# Bos taurus NDUFS2 (NADH dehydrogenase [ubiquinone] iron-sulfur protein 2, mitochondrial)

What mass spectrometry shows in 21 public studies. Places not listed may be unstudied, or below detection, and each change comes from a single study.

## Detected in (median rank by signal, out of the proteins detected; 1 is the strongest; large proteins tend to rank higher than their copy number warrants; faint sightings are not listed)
kidney — rank 440 of 5200 (1 study)
arcuate nucleus — rank 550 of 4300 (1 study)
longissimus thoracis muscle — rank 310 of 600 (1 study)
cerebral cortex — rank 460 of 1200 (1 study)
sperm — rank 580 of 1700 (3 studies, 370 to 640)
skeletal muscle — rank 430 of 940 (1 study)
rumen epithelium — rank 910 of 3000 (1 study)
blastocyst — rank 770 of 2200 (2 studies, 530 to 1000)
granulosa cells — rank 1200 of 4100 (1 study)
embryo — rank 930 of 1700 (1 study)
4-6 cell embryo — rank 930 of 1600 (1 study)
anterior pituitary — rank 1500 of 3800 (1 study)
8-12 cell embryo — rank 1000 of 1600 (1 study)
corpus luteum — rank 1100 of 1700 (1 study)
MDBK cells (Bos taurus with Caprine alphaherpesvirus 1) — rank 1500 of 3100 (1 study)
MDBK cells — rank 1600 of 3100 (1 study)
cumulus cells — rank 1300 of 2100 (1 study)
myoblasts — rank 2200 of 4800 (1 study)
testis — rank 2300 of 4400 (1 study)

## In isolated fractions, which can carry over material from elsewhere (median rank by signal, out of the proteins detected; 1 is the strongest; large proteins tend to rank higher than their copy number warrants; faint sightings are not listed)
heart, mitochondria — rank 68 of 3500 (1 study)
rod outer segments, membranes — rank 660 of 2900 (1 study)

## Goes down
pregnancy month >7 vs month 1-2 [corpus luteum of German Fleckvieh dairy cows]: 2× (n=8)